RAB15 – RAB15, member RAS oncogene family, Gallus gallus

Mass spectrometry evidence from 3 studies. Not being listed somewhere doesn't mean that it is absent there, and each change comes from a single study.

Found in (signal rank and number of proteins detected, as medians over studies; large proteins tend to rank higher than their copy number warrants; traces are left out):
* liver; rank 190 of 5300 (1 study)
* midbrain; rank 280 of 5800 (1 study)
* blood plasma; rank 380 of 660 (1 study)